HMGN4 High mobility group nucleosome-binding domain-containing protein 4, Homo sapiens [O00479] (entries 1 to 233 of 467)

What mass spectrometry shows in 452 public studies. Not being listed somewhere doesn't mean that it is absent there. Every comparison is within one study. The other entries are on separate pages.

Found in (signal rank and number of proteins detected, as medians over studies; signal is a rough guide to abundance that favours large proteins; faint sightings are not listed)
- SEM cells [rank 96 of 8100 (1 study)]
- cardiac organoids [rank 150 of 3400 (1 study)]
- neurons [rank 230 of 5800 (1 study)]
- double-positive cells [rank 280 of 5800 (1 study)]
- peripheral blood mononuclear cells [rank 330 of 6300 (3 studies, 160 to 820)]
- telencephalic organoids [rank 340 of 5900 (1 study)]
- metastatic pancreatic ductal adenocarcinoma tumor [rank 420 of 7000 (1 study)]
- B cells [rank 440 of 4400 (2 studies, 210 to 670)]
- melanoma tumor [rank 360 of 2700 (1 study)]
- pancreatic neuroendocrine neoplasm [rank 580 of 7000 (1 study)]
- tumor [rank 570 of 6200 (1 study)]
- mammary xenograft tumor (Homo sapiens with Mus musculus) [rank 670 of 8100 (1 study)]
- CD3+ T cells [rank 420 of 3100 (1 study)]
- thyroid [rank 340 of 1900 (1 study)]
- thyroid gland [rank 300 of 1400 (1 study)]
- QBI-293 cells [rank 700 of 7000 (1 study)]
- tonsil [rank 640 of 5000 (1 study)]
- adrenal gland [rank 750 of 6300 (1 study)]
- kidney organoids [rank 630 of 4200 (1 study)]
- RCC4 cells [rank 780 of 6300 (1 study)]
- intermediate monocytes [rank 630 of 4100 (1 study)]
- oral squamous cell carcinoma tissue [rank 410 of 1700 (1 study)]
- naive T cells [rank 730 of 5400 (1 study)]
- JJN-3 cells [rank 960 of 8400 (1 study)]
- KCNR cells [rank 1100 of 8700 (1 study)]
- patient-derived glioblastoma cells [rank 750 of 4100 (1 study)]
- conventional CD4+ T cells [rank 650 of 3000 (1 study)]
- midbrain organoids [rank 970 of 6300 (1 study)]
- NCI-H1975 cells [rank 1100 of 7900 (1 study)]
- proximal tubular epithelial cells [rank 980 of 6400 (1 study)]
- CD8+ T cells [rank 540 of 1700 (2 studies, 510 to 570)]
- nasal epithelium ALI culture (Homo sapiens with Severe acute respiratory syndrome coronavirus 2) [rank 860 of 4300 (1 study)]
- lung [rank 1000 of 5800 (5 studies, 570 to 2800)]
- nasal epithelium ALI culture [rank 880 of 4300 (1 study)]
- HLE-B3 cells [rank 910 of 4600 (1 study)]
- SK-MEL-147 cells [rank 1200 of 8000 (1 study)]
- synovial membrane [rank 1200 of 7000 (1 study)]
- luminal progenitor cells [rank 1100 of 5800 (1 study)]
- TIG-3 cells [rank 1200 of 6700 (1 study)]
- BLM cells [rank 1400 of 7700 (1 study)]
- naive B cells [rank 880 of 3300 (2 studies, 780 to 990)]
- T-ALL cells [rank 1100 of 4800 (2 studies, 900 to 1300)]
- pericytes (Homo sapiens with Severe acute respiratory syndrome coronavirus 2) [rank 1300 of 6500 (1 study)]
- NCI-H2030 cells [rank 1200 of 5600 (2 studies, 1000 to 1300)]
- ovarian carcinoma [rank 1100 of 4400 (1 study)]
- regulatory T cells [rank 880 of 3100 (1 study)]
- breast tumor [rank 890 of 3000 (4 studies, 480 to 1900)]
- BEAS-2B cells [rank 820 of 2500 (1 study)]
- SK-HEP-1 cells [rank 1000 of 3600 (1 study)]
- PANC-1 and stellate cell co-culture [rank 790 of 2200 (1 study)]
- iPSC-derived cardioids [rank 1100 of 4600 (1 study)]
- SW620 cells [rank 1500 of 7200 (2 studies, 230 to 2700)]
- bone marrow plasma cells [rank 1200 of 4900 (2 studies, 740 to 1700)]
- Hs 578T cells [rank 1300 of 5800 (1 study)]
- memory T cells [rank 1300 of 5500 (1 study)]
- induced regulatory T cells [rank 1000 of 3500 (1 study)]
- pancreatic stellate cells [rank 580 of 1000 (1 study)]
- CD4+ T cells [rank 1300 of 4800 (4 studies, 100 to 5200)]
- placental villi [rank 1000 of 3200 (1 study)]
- metastatic tumor [rank 860 of 2100 (1 study)]
- distal colon [rank 750 of 1600 (1 study)]
- pericytes (Homo sapiens with Human immunodeficiency virus 1 with Severe acute respiratory syndrome coronavirus 2) [rank 1500 of 6500 (1 study)]
- proximal colon [rank 760 of 1600 (1 study)]
- skull bone marrow [rank 1300 of 4300 (1 study)]
- pluripotent stem cell-derived neurons [rank 1200 of 4100 (1 study)]
- skin tumor [rank 1600 of 6500 (1 study)]
- esophagus [rank 1300 of 4100 (2 studies, 320 to 2200)]
- RKO cells [rank 1700 of 7000 (5 studies, 1100 to 3800)]
- placental villi (Homo sapiens with Zika virus) [rank 1100 of 3200 (1 study)]
- terminal ileum [rank 780 of 1500 (1 study)]
- NBL-S cells [rank 1300 of 3900 (1 study)]
- MAST109 cells [rank 1900 of 8700 (1 study)]
- CD4+CCR6+ T cells [rank 1400 of 5000 (1 study)]
- KM12 cells [rank 1500 of 5500 (2 studies, 490 to 2500)]
- ascending colon [rank 970 of 2300 (1 study)]
- iPSC-derived astrocytes (Homo sapiens with JC polyomavirus) [rank 1800 of 7600 (1 study)]
- HT-1080 cells [rank 1700 of 6900 (2 studies, 1100 to 2300)]
- pancreatic tumor [rank 1900 of 8200 (2 studies, 620 to 3100)]
- glomeruli [rank 1200 of 3400 (2 studies, 340 to 2100)]
- monocytes [rank 1300 of 3900 (1 study)]
- H441 cells [rank 1600 of 5500 (2 studies, 800 to 2300)]
- KMS-34 cells [rank 1400 of 4700 (1 study)]
- vertebra bone marrow [rank 1600 of 5400 (1 study)]
- A549-ACE2 cells (Homo sapiens with Severe acute respiratory syndrome-related coronavirus) [rank 1600 of 5700 (1 study)]
- uterine fluid [rank 1100 of 2400 (1 study)]
- coronary artery smooth muscle cells [rank 1400 of 4000 (1 study)]
- saliva [rank 770 of 1200 (1 study)]
- CD34+ hematopoietic stem/progenitor cells [rank 1900 of 7000 (1 study)]
- MDA-MB-468 cells [rank 1600 of 5000 (2 studies, 1500 to 1600)]
- pelvis bone marrow [rank 1700 of 5500 (1 study)]
- differentiated SH-SY5Y cells [rank 820 of 1300 (1 study)]
- kidney tubules [rank 1600 of 5000 (1 study)]
- testis [rank 1700 of 5700 (1 study)]
- SK-N-SH cells (Homo sapiens with Severe acute respiratory syndrome coronavirus 2) [rank 1600 of 4600 (1 study)]
- neural progenitor cells [rank 1800 of 6500 (2 studies, 970 to 2700)]
- visceral adipose tissue [rank 1100 of 2500 (1 study)]
- pericytes [rank 1900 of 6500 (1 study)]
- exocrine pancreas [rank 1800 of 5800 (2 studies, 440 to 3100)]
- foreskin fibroblasts [rank 2000 of 7200 (1 study)]
- A375R cells [rank 1800 of 5600 (1 study)]
- SUM159PT cells [rank 1900 of 6400 (2 studies, 590 to 3200)]
- iPSC-derived astrocytes [rank 2000 of 6900 (2 studies, 1700 to 2300)]
- HAP1 cells [rank 1900 of 6400 (7 studies, 1400 to 3600)]
- pancreatic islets [rank 1700 of 4700 (3 studies, 850 to 3000)]
- astrocytes (Homo sapiens with Severe acute respiratory syndrome coronavirus 2) [rank 1800 of 5600 (1 study)]
- iPSC-derived neural cells [rank 2200 of 8300 (1 study)]
- KM12L4a cells [rank 1900 of 5600 (1 study)]
- iPSC-derived neurons [rank 2300 of 8100 (3 studies, 720 to 4200)]
- astrocytes (Homo sapiens with Human immunodeficiency virus 1 with Severe acute respiratory syndrome coronavirus 2) [rank 1900 of 5600 (1 study)]
- Mast97 cells [rank 2400 of 8700 (1 study)]
- K562 cells [rank 2200 of 7700 (7 studies, 1100 to 3000)]
- AML blasts [rank 2000 of 5800 (2 studies, 1900 to 2000)]
- imBMEP-A cells [rank 1500 of 3500 (1 study)]
- DAOY cells [rank 2200 of 7000 (1 study)]
- MD55A3 cells [rank 2300 of 7700 (1 study)]
- intestine [rank 1200 of 2200 (1 study)]
- ovarian tumor [rank 2400 of 8100 (2 studies, 1700 to 3000)]
- dermal microvascular endothelial cells [rank 2200 of 6700 (2 studies, 1200 to 3200)]
- HK-2 cells (Homo sapiens with Severe acute respiratory syndrome coronavirus 2) [rank 1800 of 4300 (1 study)]
- U937 cells [rank 2100 of 6100 (4 studies, 1600 to 3300)]
- induced pluripotent stem cells [rank 2400 of 7900 (4 studies, 1900 to 3300)]
- astrocytes [rank 2000 of 5600 (1 study)]
- AC16 cells (Homo sapiens with Severe acute respiratory syndrome coronavirus 2) [rank 1800 of 4400 (1 study)]
- differentiated neural progenitor cells [rank 2100 of 5900 (1 study)]
- LNCaP AI cells [rank 2300 of 6700 (1 study)]
- articular chondrocytes [rank 2400 of 7200 (1 study)]
- T-REx-293 cells [rank 2600 of 8900 (1 study)]
- MDA-MB-231 cells [rank 1900 of 4700 (12 studies, middle half 1400 to 2300)]
- Ishikawa cells [rank 2300 of 6800 (1 study)]
- myoblasts (Homo sapiens with Zika virus) [rank 1600 of 3300 (1 study)]
- embryoid bodies [rank 2400 of 7200 (1 study)]
- OCI cells [rank 1500 of 2900 (1 study)]
- glioma stem cells [rank 2600 of 8500 (2 studies, 950 to 4300)]
- SW480 cells [rank 2500 of 7200 (4 studies, 320 to 5500)]
- liver spheroids [rank 2200 of 5900 (1 study)]
- SNU-C5 cells (Homo sapiens with Escherichia coli) [rank 2800 of 9100 (1 study)]
- NCI-H929 cells [rank 2700 of 8500 (1 study)]
- iPSC-derived cardiac cells [rank 2500 of 6800 (1 study)]
- gastric cancer cell lines [rank 2600 of 7500 (1 study)]
- valve interstitial cells [rank 2600 of 7600 (1 study)]
- SNU-C5 cells [rank 2700 of 8000 (1 study)]
- ARPE-19 cells [rank 2700 of 8300 (1 study)]
- U1 cells (Homo sapiens with Human immunodeficiency virus 1) [rank 2400 of 6400 (1 study)]
- kidney [rank 1800 of 3700 (2 studies, 950 to 2700)]
- skeletal muscle [rank 1600 of 2800 (2 studies, 1500 to 1800)]
- NALM-6 cells [rank 2700 of 8100 (1 study)]
- EA.hy926 cells [rank 2700 of 7900 (2 studies, 1900 to 3500)]
- HEK293 cells [rank 2600 of 7100 (13 studies, middle half 2000 to 4200)]
- cerebral cortex [rank 2300 of 5600 (1 study)]
- granulosa cells [rank 2300 of 5700 (1 study)]
- CD8+ CAR-T cells [rank 2500 of 6400 (1 study)]
- lung adenocarcinoma cells [rank 2600 of 7100 (2 studies, 1800 to 3400)]
- Jurkat cells [rank 2500 of 6500 (6 studies, 1100 to 3200)]
- myoblasts [rank 1800 of 3400 (1 study)]
- bronchial epithelial cells [rank 1900 of 3600 (2 studies, 1100 to 2700)]
- Panc 10.05 cells [rank 2300 of 5500 (1 study)]
- embryonic stem cells [rank 3000 of 9000 (3 studies, 2500 to 3700)]
- 22Rv1 cells [rank 2700 of 7300 (1 study)]
- ERα-CALUX cells [rank 2200 of 4700 (1 study)]
- melanoma [rank 2500 of 6100 (2 studies, 1100 to 3800)]
- interventricular septum [rank 2400 of 5400 (1 study)]
- GP2d cells [rank 2500 of 6200 (1 study)]
- kidney tubular epithelial cells [rank 3100 of 9200 (1 study)]
- prostate cancer cells [rank 3000 of 8400 (2 studies, 2700 to 3200)]
- MM.1S cells [rank 2400 of 5400 (5 studies, 1500 to 3700)]
- brain organoids (Homo sapiens with Oropouche virus) [rank 2400 of 5200 (1 study)]
- high-grade glioma [rank 1600 of 2300 (1 study)]
- BT-549 cells [rank 2800 of 7500 (1 study)]
- LPS141 cells [rank 2700 of 6600 (1 study)]
- PANC-1 cells [rank 2600 of 6200 (4 studies, 1500 to 4000)]
- THP-1 cells [rank 2600 of 6300 (4 studies, 1600 to 3600)]
- KG-1 cells [rank 2600 of 6000 (1 study)]
- LUHMES cells [rank 2300 of 4700 (2 studies, 880 to 3700)]
- right atrium [rank 2400 of 5200 (2 studies, 2300 to 2500)]
- HFFF-TERT fibroblasts [rank 2500 of 5700 (1 study)]
- OCI-AML2 cells [rank 2600 of 6100 (1 study)]
- RPMI 8226 cells [rank 2300 of 4900 (1 study)]
- BT-20 cells [rank 3000 of 8100 (1 study)]
- MCF10A cells [rank 2900 of 7200 (3 studies, 2200 to 4900)]
- Calu-3 cells [rank 2900 of 7400 (1 study)]
- H226 cells [rank 1900 of 3100 (1 study)]
- CHME3 cells [rank 2100 of 3800 (1 study)]
- iPSC-derived neuronal cells [rank 3000 of 7600 (1 study)]
- head and neck squamous cell carcinoma tumor [rank 3300 of 9200 (1 study)]
- liver [rank 2700 of 6100 (5 studies, 1200 to 4600)]
- MCF7 and T47D cells [rank 3000 of 7400 (1 study)]
- cerebral organoids [rank 2800 of 6500 (2 studies, 2000 to 3700)]
- SH-SY5Y cells [rank 3100 of 7500 (9 studies, middle half 2200 to 3500)]
- hepatocytes [rank 2400 of 4700 (2 studies, 2000 to 2800)]
- N/TERT keratinocytes [rank 2400 of 4700 (1 study)]
- HCT116 cells [rank 3100 of 7400 (7 studies, 450 to 4800)]
- EBC-1 cells [rank 3000 of 7100 (1 study)]
- left atrium [rank 2600 of 5300 (1 study)]
- A549 cells (Homo sapiens with Severe acute respiratory syndrome coronavirus 2) [rank 2800 of 6000 (2 studies, 2100 to 3500)]
- HEK293T cells [rank 3000 of 6800 (10 studies, middle half 2100 to 4700)]
- JeKo-1 cells [rank 2700 of 5500 (1 study)]
- NLF cells [rank 2200 of 3600 (1 study)]
- SK-N-BE(2) cells [rank 2300 of 3800 (1 study)]
- MEG-01 cells [rank 3100 of 7300 (2 studies, 1100 to 5100)]
- MRC-5 cells (Homo sapiens with Simian adenovirus Y25 with Severe acute respiratory syndrome coronavirus 2) [rank 2800 of 5900 (1 study)]
- muscle-tendon tissue [rank 2000 of 3000 (1 study)]
- trophectoderm-like cells [rank 3400 of 8600 (1 study)]
- PLB-985 cells [rank 2800 of 5900 (1 study)]
- nasal mucosa [rank 2300 of 4000 (1 study)]
- kidney cortex [rank 2900 of 6200 (1 study)]
- blood neutrophils [rank 2600 of 4800 (2 studies)]
- brain [rank 2800 of 5700 (2 studies, 2200 to 3500)]
- SK-N-SH cells [rank 2200 of 3300 (1 study)]
- N/TERT-1 keratinocytes [rank 3100 of 6900 (1 study)]
- bronchial epithelial cells (Homo sapiens with Severe acute respiratory syndrome coronavirus 2) [rank 2800 of 5400 (1 study)]
- SCC-25 cells [rank 2200 of 3300 (1 study)]
- peripheral blood AML blasts [rank 2800 of 5500 (1 study)]
- HepG2 cells [rank 3400 of 7800 (5 studies, 630 to 5700)]
- hTERT RPE-1 cells [rank 3400 of 7800 (2 studies, 2600 to 4200)]
- OKF6/TERT1 cells [rank 2500 of 4100 (1 study)]
- A549-ACE2 cells (Homo sapiens with Severe acute respiratory syndrome coronavirus 2) [rank 3000 of 6000 (2 studies, 2200 to 3800)]
- A549 cells (Homo sapiens with Influenza A virus) [rank 3600 of 8800 (2 studies, 2400 to 4800)]
- prostate cancer organoids [rank 3300 of 7100 (1 study)]
- keratinocytes [rank 2500 of 4200 (1 study)]
- NB4 cells [rank 3000 of 6000 (1 study)]
- activated CD4+ T cells [rank 2300 of 3400 (1 study)]
- skin-derived mast cells [rank 2500 of 4100 (1 study)]
- MCF7 cells [rank 3500 of 7900 (6 studies, 2900 to 3900)]
- pleura [rank 2900 of 5500 (1 study)]
- SK-N-SH cells (Homo sapiens with Japanese encephalitis virus) [rank 2200 of 3200 (1 study)]
- rectal cancer [rank 2500 of 4000 (1 study)]
- A549-ACE2 cells [rank 3000 of 5700 (3 studies, 1300 to 3800)]
- monocyte-derived macrophages [rank 2800 of 5000 (2 studies, 2100 to 3600)]
- SK-OV-3 cells [rank 2700 of 4400 (2 studies, 2000 to 3300)]
- MRC-5 cells [rank 3100 of 5900 (1 study)]
- SK-MEL-2 cells [rank 3300 of 6600 (1 study)]
- SK-MEL-239 cells [rank 2800 of 4700 (1 study)]
- aortic endothelial cells [rank 2500 of 3700 (1 study)]